ZNF706 (Zinc finger protein 706) in Gallus gallus

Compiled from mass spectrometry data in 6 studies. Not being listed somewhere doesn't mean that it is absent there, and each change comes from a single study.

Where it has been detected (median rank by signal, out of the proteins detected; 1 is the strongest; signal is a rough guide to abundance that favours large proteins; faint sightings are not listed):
- liver  rank 1700 of 5300 (1 study)
- brain  rank 2500 of 6300 (1 study)
- midbrain  rank 3000 of 5800 (1 study)
- bursa of Fabricius (Gallus gallus with Reticuloendotheliosis virus)  rank 3300 of 5600 (1 study)

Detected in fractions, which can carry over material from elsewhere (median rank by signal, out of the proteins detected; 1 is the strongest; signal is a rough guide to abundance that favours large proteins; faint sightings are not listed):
- DT40 cells, chromatin  rank 410 of 4200 (1 study)

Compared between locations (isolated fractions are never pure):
- migrasomes (collagen) vs cell body [Gallus gallus embryo cells]: 2.8x lower (n=3)
- migrasomes (trypsin) vs cell body [Gallus gallus embryo cells]: 2x lower (n=2)